# Arabidopsis thaliana PME25 – Probable pectinesterase/pectinesterase inhibitor 25 [Q94CB1]

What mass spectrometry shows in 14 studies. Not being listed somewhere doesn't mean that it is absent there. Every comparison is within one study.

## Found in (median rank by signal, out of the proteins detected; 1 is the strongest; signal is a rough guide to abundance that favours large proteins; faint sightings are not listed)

• leaf epidermis (Arabidopsis thaliana with Fusarium graminearum): rank 1300 of 3600 (1 study)
• shoot: rank 1700 of 6100 (2 studies, 1500 to 2000)
• leaf epidermis: rank 1400 of 3700 (1 study)
• whole plant: rank 1900 of 6500 (3 studies, 1400 to 3600)
• root: rank 3400 of 7600 (3 studies, 1400 to 4200)
• seedling: rank 2900 of 5400 (5 studies, 2600 to 3800)

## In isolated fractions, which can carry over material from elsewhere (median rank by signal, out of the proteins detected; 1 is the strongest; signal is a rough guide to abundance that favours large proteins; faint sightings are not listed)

• leaf, cell wall: rank 410 of 2300 (1 study)

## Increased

• pNHP1 line vs wild type — leaves of 28-day-old Arabidopsis thaliana plants — 2× (n=3)
• pNHP2 line vs wild type — leaves of 28-day-old Arabidopsis thaliana plants — 2× (n=3)

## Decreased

• cold acclimation vs non-acclimated — apoplastic cell wall-associated proteins extracted with CaCl2 from rosettes of Arabidopsis thaliana accession Col-0 — 1.6× (n=4)
• 72 h white light vs 0 h (etiolated) — whole seedlings of Arabidopsis thaliana Col-0 grown 3 days in the dark — 2.3× (n=3)
• nitrogen starvation vs control with nitrogen — Arabidopsis thaliana Col-0 plants — 10× (n=4)
• nitrogen starvation vs control with nitrogen, in atg7 knockout — Arabidopsis thaliana plants — 5.3× (n=4)
• nitrogen starvation vs control with nitrogen, in atg8 nine-gene mutant — Arabidopsis thaliana plants — 7.9× (n=4)